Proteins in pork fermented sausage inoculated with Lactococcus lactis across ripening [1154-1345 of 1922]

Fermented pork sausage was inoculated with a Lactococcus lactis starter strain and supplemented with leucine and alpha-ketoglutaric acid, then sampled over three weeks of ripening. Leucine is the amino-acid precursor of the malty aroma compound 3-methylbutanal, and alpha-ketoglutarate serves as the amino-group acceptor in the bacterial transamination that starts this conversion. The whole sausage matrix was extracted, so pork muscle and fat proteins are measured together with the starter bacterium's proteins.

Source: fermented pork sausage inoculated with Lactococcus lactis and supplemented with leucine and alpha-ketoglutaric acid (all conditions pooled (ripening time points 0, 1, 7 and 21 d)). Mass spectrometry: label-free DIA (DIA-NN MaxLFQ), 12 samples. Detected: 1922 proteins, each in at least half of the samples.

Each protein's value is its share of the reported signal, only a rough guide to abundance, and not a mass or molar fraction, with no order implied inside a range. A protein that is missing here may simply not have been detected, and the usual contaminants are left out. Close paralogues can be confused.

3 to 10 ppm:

| gene | protein id | name | matched species |
| --- | --- | --- | --- |
| A0A8W4FEL9 | A0A8W4FEL9 | Ig-like domain-containing protein | Sus scrofa |
| ABHD10 | A0A287ABD1 | Abhydrolase domain containing 10, depalmitoylase | Sus scrofa |
| ABRA | B5SNZ6 | Actin-binding Rho-activating protein | Sus scrofa |
| ACAA1 | A0A480UJ69 | 3-ketoacyl-CoA thiolase, peroxisomal isoform X1 | Sus scrofa |
| ACOT6 | A0A5G2QKD6 | Acyl-CoA thioesterase 6 | Sus scrofa |
| ACSL1 | A0A287AIP7 | Long-chain-fatty-acid--CoA ligase | Sus scrofa |
| ADHFE1 | A0A5G2QMA8 | Hydroxyacid-oxoacid transhydrogenase, mitochondrial | Sus scrofa |
| ADIRF | A0A287ACN2 | Adipogenesis regulatory factor | Sus scrofa |
| AHCYL2 | A0A5G2R934 | Adenosylhomocysteinase like 2 | Sus scrofa |
| AHNAK2 | A0A286ZXM0 | PDZ domain-containing protein | Sus scrofa |
| akr | Q2TJA5 | Aldo-keto reductase | Sus scrofa |
| ALDH1L1 | A0A286ZYU8 | 10-formyltetrahydrofolate dehydrogenase | Sus scrofa |
| AMBP | P04366 | Protein AMBP | Sus scrofa |
| arcA | A0A2A8DCG2 | Arginine deiminase | Lactococcus lactis |
| ARF1 | A0A286ZZ57 | ADP ribosylation factor 1 | Sus scrofa |
| ARPC5L | A0A5K1VDW0 | Actin-related protein 2/3 complex subunit 5 | Sus scrofa |
| ATL2 | A0A286ZMD2 | Atlastin GTPase 2 | Sus scrofa |
| ATP5PO | Q2EN81 | ATP synthase peripheral stalk subunit OSCP, mitochondrial | Sus scrofa |
| B2M | Q07717 | Beta-2-microglobulin | Sus scrofa |
| BTD | A0A286ZTX3 | Biotinidase | Sus scrofa |
| C10orf71 | A0A8W4FP86 | Chromosome 10 open reading frame 71 | Sus scrofa |
| CA4 | A0A8D1ZCQ4 | Carbonic anhydrase 4 | Sus scrofa |
| CAPRIN1 | A0A287BDU1 | Cell cycle associated protein 1 | Sus scrofa |
| CARHSP1 | A0A4X1VPW4 | Calcium regulated heat stable protein 1 | Sus scrofa |
| CAVIN3 | A0A5G2QWV6 | Caveolae associated protein 3 | Sus scrofa |
| CCT6A | I3L9J4 | Chaperonin containing TCP1 subunit 6A | Sus scrofa |
| CD163 | Q2VL90 | Scavenger receptor cysteine-rich type 1 protein M130 | Sus scrofa |
| CD47 | Q9GKE8 | Leukocyte surface antigen CD47 | Sus scrofa |
| CFL1 | P10668 | Cofilin-1 | Sus scrofa |
| CLEC3B | F1SRC8 | C-type lectin domain family 3 member B | Sus scrofa |
| CLPP | A0A286ZRL1 | ATP-dependent Clp protease proteolytic subunit | Sus scrofa |
| CMPK1 | Q29561 | UMP-CMP kinase | Sus scrofa |
| COL5A2 | F1RXW0 | Collagen alpha-2(V) chain preproprotein | Sus scrofa |
| COL5A3 | A0A8W4F798 | Collagen type V alpha 3 chain | Sus scrofa |
| COPS2 | A0A5K1ULP5 | COP9 signalosome complex subunit 2 | Sus scrofa |
| COQ3 | A0A287B6T3 | Ubiquinone biosynthesis O-methyltransferase, mitochondrial | Sus scrofa |
| CPNE3 | A0A287A5A7 | Copine-3 | Sus scrofa |
| CREG1 | F1S268 | Cellular repressor of E1A stimulateds 1 | Sus scrofa |
| CSPG4 | F1SJ86 | Chondroitin sulfate proteoglycan 4 | Sus scrofa |
| CUL5 | A0A5G2R2M6 | Cullin-5 | Sus scrofa |
| DDO | A3KCL7 | D-aspartate oxidase | Sus scrofa |
| DDOST | Q29381 | Dolichyl-diphosphooligosaccharide--protein glycosyltransferase 48 kDa subunit | Sus scrofa |
| DHPS | F1SEX8 | Deoxyhypusine synthase | Sus scrofa |
| DIABLO | A0A4X1U8P5 | Diablo IAP-binding mitochondrial protein | Sus scrofa |
| DST | A0A286ZPP2 | Dystonin | Sus scrofa |
| DYNLL2 | A0A4X1SJK3 | Dynein light chain | Sus scrofa |
| ECHDC2 | A0A287BB41 | Enoyl-CoA hydratase domain containing 2 | Sus scrofa |
| ECM1 | A0A287BHL7 | Extracellular matrix protein 1 | Sus scrofa |
| EHD4 | I3LDA5 | EH domain containing 4 | Sus scrofa |
| EIF1 | F2Z553 | Eukaryotic translation initiation factor 1 | Sus scrofa |
| EIF3B | M3TYC1 | Eukaryotic translation initiation factor 3 subunit B | Sus scrofa |
| EIF3D | A0A4X1U4W6 | Eukaryotic translation initiation factor 3 subunit D | Sus scrofa |
| EIF4G1 | A0A286ZZG7 | Eukaryotic translation initiation factor 4 gamma 1 | Sus scrofa |
| ENOPH1 | A0A5G2Q9C2 | Enolase-phosphatase E1 | Sus scrofa |
| EPS15 | A0A287BE83 | Epidermal growth factor receptor pathway substrate 15 | Sus scrofa |
| ERP44 | A0A287B4Y1 | Endoplasmic reticulum resident protein 44 | Sus scrofa |
| ETHE1 | F1RMV5 | Persulfide dioxygenase ETHE1, mitochondrial | Sus scrofa |
| FADD | Q56VC2 | FAS-associated death domain protein | Sus scrofa |
| FBLN2 | F1SPG5 | Fibulin-2 | Sus scrofa |
| FLOT1 | Q767L6 | Flotillin-1 | Sus scrofa |
| FOLR2 | A0A287BJS7 | Folate receptor 2 (fetal) | Sus scrofa |
| FUS | A0A8W4FI45 | FUS RNA binding protein | Sus scrofa |
| GADL1 | A0A286ZXT6 | Glutamate decarboxylase like 1 | Sus scrofa |
| gap_1 | A0A089XII3 | Glyceraldehyde-3-phosphate dehydrogenase | Lactococcus lactis |
| GBP1 | A0A287BSF6 | Guanylate binding protein 1, interferon-inducible | Sus scrofa |
| GGPS1 | A0A287ARC4 | Geranylgeranyl pyrophosphate synthase | Sus scrofa |
| GLB1 | I3LGI9 | Beta-galactosidase | Sus scrofa |
| GMFB | I3L5V7 | Glia maturation factor | Sus scrofa |
| GMPR2 | F1SGN8 | GMP reductase | Sus scrofa |
| GNB1 | A0A4X1W8E1 | G protein subunit beta 1 | Sus scrofa |
| GNPDA2 | A0A4X1UI84 | Glucosamine-6-phosphate isomerase | Sus scrofa |
| GSTZ1 | A0A4X1T3R0 | Maleylacetoacetate isomerase | Sus scrofa |
| HDGFL3 | A0A287AUY5 | HDGF like 3 | Sus scrofa |
| HEXA | A0A287A7V3 | Beta-hexosaminidase | Sus scrofa |
| HMGA1 | A0A286ZLG6 | High mobility group protein HMG-I/HMG-Y | Sus scrofa |
| HMGB2 | P17741 | High mobility group protein B2 | Sus scrofa |
| HNMT | A0A287AA45 | Histamine N-methyltransferase | Sus scrofa |
| HNRNPF | F1RG16 | Heterogeneous nuclear ribonucleoprotein F | Sus scrofa |
| HYI | A0A480XGR1 | Putative hydroxypyruvate isomerase | Sus scrofa |
| IDE | A0A287BBS8 | Insulin-degrading enzyme | Sus scrofa |
| IDH3G | A0A287A9X1 | Isocitrate dehydrogenase | Sus scrofa |
| IDI1 | A0A4X1T1T4 | isopentenyl-diphosphate Delta-isomerase | Sus scrofa |
| IKBIP | A0A287AQU0 | IKBKB interacting protein | Sus scrofa |
| IPO7 | A0A287ASM1 | Importin 7 | Sus scrofa |
| IQGAP1 | A0A8D1IV93 | Ras GTPase-activating-like protein IQGAP1 | Sus scrofa |
| IRGQ | A0A287BJ85 | Immunity related GTPase Q | Sus scrofa |
| ITGA5 | A0A5G2QK84 | Integrin alpha-5 | Sus scrofa |
| ITPA | A0A287B9Y7 | Inosine triphosphate pyrophosphatase | Sus scrofa |
| JPT2 | A0A5G2QK57 | Jupiter microtubule associated homolog 2 | Sus scrofa |
| KPNA3 | A0A5G2R9E6 | Importin subunit alpha | Sus scrofa |
| LAP3 | P28839 | Cytosol aminopeptidase | Sus scrofa |
| LETM1 | A0A5G2QG29 | Mitochondrial proton/calcium exchanger protein | Sus scrofa |
| LOC100156325 | A0A287BH21 | Serpin domain-containing protein | Sus scrofa |
| LOC100622246 | A0A287BL83 | Carbonyl reductase (NADPH) | Sus scrofa |
| LOC100626015 | A0A286ZXQ5 | Uncharacterized protein | Sus scrofa |
| LOC110258312 | A0A287AFE3 | Complement C1q and tumor necrosis factor-related protein 9A | Sus scrofa |
| LOC110258323 | A0A286ZP11 | Protein S100 | Sus scrofa |
| LPCAT3 | A0A8D1QUV1 | Lysophospholipid acyltransferase 5 | Sus scrofa |
| LRRC39 | A0A286ZT07 | Leucine-rich repeat-containing protein 39 | Sus scrofa |
| LSM7 | A0A5G2QW54 | U6 snRNA-associated Sm-like protein LSm7 | Sus scrofa |
| MAPRE1 | A0A286ZPA2 | Microtubule-associated protein RP/EB family member 1 | Sus scrofa |
| MAT2A | A0A287BPL7 | S-adenosylmethionine synthase | Sus scrofa |
| MAVS | A0A5K1V3V4 | Mitochondrial antiviral signaling protein | Sus scrofa |
| MCAM | A0A4X1SE16 | Cell surface glycoprotein MUC18 | Sus scrofa |
| MCEE | A0A8W4F9Q9 | Methylmalonyl-CoA epimerase, mitochondrial | Sus scrofa |
| ME3 | A0A5G2RAT9 | Malic enzyme | Sus scrofa |
| MMRN2 | A0A287BB44 | Multimerin-2 | Sus scrofa |
| MRC2 | F1RRU7 | C-type mannose receptor 2 | Sus scrofa |
| MSH4 | F1S9R0 | Geranylgeranyl transferase type-2 subunit beta | Sus scrofa |
| MTCH2 | A0A8D0RNK4 | Uncharacterized protein | Sus scrofa |
| NAP1L1 | A0A287B8W3 | Nucleosome assembly protein 1 like 1 | Sus scrofa |
| NDUFA10 | F1SIS9 | NADH dehydrogenase [ubiquinone] 1 alpha subcomplex subunit 10, mitochondrial | Sus scrofa |
| NDUFA8 | F1SLR1 | NADH dehydrogenase [ubiquinone] 1 alpha subcomplex subunit 8 | Sus scrofa |
| NDUFA9 | F1SL07 | NADH dehydrogenase [ubiquinone] 1 alpha subcomplex subunit 9, mitochondrial | Sus scrofa |
| NDUFC2 | A0A480JRW3 | NADH dehydrogenase [ubiquinone] 1 subunit C2 | Sus scrofa |
| NDUFS4 | A0A4X1SN37 | NADH dehydrogenase [ubiquinone] iron-sulfur protein 4, mitochondrial | Sus scrofa |
| NDUFS7 | A0A287B9B0 | NADH dehydrogenase [ubiquinone] iron-sulfur protein 7, mitochondrial | Sus scrofa |
| NDUFS8 | A0A286ZUN9 | NADH dehydrogenase [ubiquinone] iron-sulfur protein 8, mitochondrial | Sus scrofa |
| NLN | Q02038 | Neurolysin, mitochondrial | Sus scrofa |
| NPC2 | O97763 | NPC intracellular cholesterol transporter 2 | Sus scrofa |
| NPLOC4 | I3L829 | Nuclear protein localization protein 4 homolog | Sus scrofa |
| NT5E | K7GSR6 | 5'-nucleotidase | Sus scrofa |
| NUDT3 | A0A0E3KLW5 | diphosphoinositol-polyphosphate diphosphatase | Sus scrofa |
| OXCT1 | Q29551 | Succinyl-CoA:3-ketoacid coenzyme A transferase 1, mitochondrial | Sus scrofa |
| PACSIN2 | A0A287A178 | Protein kinase C and casein kinase substrate in neurons 2 | Sus scrofa |
| PCNP | A0A8D1GJK2 | PEST proteolytic signal-containing nuclear protein | Sus scrofa |
| PEA15 | A0A287AGA5 | Astrocytic phosphoprotein PEA-15 | Sus scrofa |
| PGM5 | A0A5G2QE37 | Phosphoglucomutase 5 | Sus scrofa |
| PHKB | A0A287A0V9 | Phosphorylase b kinase regulatory subunit | Sus scrofa |
| PI16 | F1RVS9 | Peptidase inhibitor 16 | Sus scrofa |
| PITPNB | A0A5G2QMX1 | Phosphatidylinositol transfer protein beta isoform | Sus scrofa |
| PLD3 | A0A287AQV3 | 5'-3' exonuclease PLD3 | Sus scrofa |
| PLG | P06867 | Plasminogen | Sus scrofa |
| PLIN5 | F1S7K2 | Perilipin 5 | Sus scrofa |
| PPP2R2A | Q29090 | Serine/threonine-protein phosphatase 2A 55 kDa regulatory subunit B alpha isoform | Sus scrofa |
| PRXL2A | A0A287ACV7 | Peroxiredoxin-like 2A | Sus scrofa |
| PSME2 | Q863Z0 | Proteasome activator complex subunit 2 | Sus scrofa |
| PTGES3 | A0A5G2QBU2 | Prostaglandin E synthase 3 | Sus scrofa |
| ptsH | A0A089XHC0 | Phosphocarrier protein HPr | Lactococcus lactis |
| PUDP | I3LS97 | Pseudouridine-5'-phosphatase | Sus scrofa |
| RABGGTA | A5A779 | Geranylgeranyl transferase type-2 subunit alpha | Sus scrofa |
| RIDA | A0A286ZNH3 | 2-iminobutanoate/2-iminopropanoate deaminase | Sus scrofa |
| RPL14 | A1XQU3 | Large ribosomal subunit protein eL14 | Sus scrofa |
| RPL27 | A1XQU5 | Large ribosomal subunit protein eL27 | Sus scrofa |
| RPL36 | A0A8W4FBD1 | 60S ribosomal protein L36 | Sus scrofa |
| RPN2 | Q9GL01 | Dolichyl-diphosphooligosaccharide--protein glycosyltransferase subunit 2 | Sus scrofa |
| RPS15 | P62844 | Small ribosomal subunit protein uS19 | Sus scrofa |
| RPS2 | A0A287ASU4 | Small ribosomal subunit protein uS5 | Sus scrofa |
| RPS20 | A1XQU9 | Small ribosomal subunit protein uS10 | Sus scrofa |
| RPS3 | Q0Z8U2 | Small ribosomal subunit protein uS3 | Sus scrofa |
| RPS6 | F2Z5Q6 | 40S ribosomal protein S6 | Sus scrofa |
| RUVBL2 | A0A481C216 | RuvB-like helicase | Sus scrofa |
| SAMM50 | A0A5G2QSG1 | Sorting and assembly machinery component 50 homolog | Sus scrofa |
| SEPHS1 | A0A286ZVF7 | Selenide, water dikinase 1 | Sus scrofa |
| SERPIND1 | A0A481BLI9 | Heparin cofactor 2 | Sus scrofa |
| SERPINH1 | A0A286ZRU9 | Serpin H1 | Sus scrofa |
| SH3BGRL | F1S1R4 | SH3 domain-binding glutamic acid-rich-like protein | Sus scrofa |
| SLC12A2 | A0A287AEN4 | Solute carrier family 12 member 2 | Sus scrofa |
| SMAD4 | Q9GKQ9 | Mothers against decapentaplegic homolog 4 | Sus scrofa |
| SNX5 | A0A287A6M6 | PX domain-containing protein | Sus scrofa |
| sodA | A0A286T5N3 | Superoxide dismutase | Lactococcus lactis |
| SPARC | P20112 | SPARC | Sus scrofa |
| SPRP | P35323 | Cornifin | Sus scrofa |
| SRM | A0A480SJI2 | Spermidine synthase | Sus scrofa |
| STOM | A0A287B310 | Stomatin | Sus scrofa |
| STRN3 | A0A286ZPW3 | Striatin-3 | Sus scrofa |
| SUCLG2 | P53590 | Succinate--CoA ligase [GDP-forming] subunit beta, mitochondrial | Sus scrofa |
| SUGT1 | A0A4X1V9C5 | Protein SGT1 homolog | Sus scrofa |
| SURF4 | A0A286ZQW5 | Surfeit locus protein 4 | Sus scrofa |
| TBCB | Q8HXL4 | Tubulin-folding cofactor B | Sus scrofa |
| TECR | A0A5G2QTJ4 | Very-long-chain enoyl-CoA reductase | Sus scrofa |
| TGM2 | A0A8D1Z1H8 | Protein-glutamine gamma-glutamyltransferase 2 | Sus scrofa |
| TIMM10 | A0A4X1VQG5 | Mitochondrial import inner membrane translocase subunit | Sus scrofa |
| TNS1 | A0A5G2QNI3 | Tensin 1 | Sus scrofa |
| TPR | A0A286ZJ74 | Nucleoprotein TPR | Sus scrofa |
| TTC38 | A0A287AH70 | Tetratricopeptide repeat protein 38 | Sus scrofa |
| TUFM | F1RFI1 | Elongation factor Tu | Sus scrofa |
| TXNL4A | A0A287A0V4 | Thioredoxin-like protein | Sus scrofa |
| U2AF2 | A0A481APG3 | Splicing factor U2AF subunit | Sus scrofa |
| UBA1 | A0A5K1U589 | E1 ubiquitin-activating enzyme | Sus scrofa |
| UBE2K | A0A286ZXT8 | Ubiquitin conjugating enzyme E2 K | Sus scrofa |
| UGDH | I3LIM2 | UDP-glucose 6-dehydrogenase | Sus scrofa |
| UGGT1 | A0A5G2RD08 | UDP-glucose ceramide glucosyltransferase-like 1 | Sus scrofa |
| UQCR10 | Q2EN79 | Complex III subunit 9 | Sus scrofa |
| USP24 | I3LGC6 | Ubiquitin carboxyl-terminal hydrolase 24 | Sus scrofa |
| UTRN | A0A287BDR2 | Utrophin | Sus scrofa |
| VKORC1L1 | A0A5K1VIT7 | vitamin-K-epoxide reductase (warfarin-sensitive) | Sus scrofa |
| VLDLR | A0A287BA27 | Very low-density lipoprotein receptor | Sus scrofa |
| VTA1 | A0A287AY26 | Vacuolar protein sorting-associated protein VTA1 homolog | Sus scrofa |
| YARS1 | I3L804 | Tyrosine--tRNA ligase | Sus scrofa |
| YBX3 | A0A5G2QPK7 | Y-box binding protein 3 | Sus scrofa |
| YWHAQ | A0A5G2QZA1 | 14-3-3 protein theta | Sus scrofa |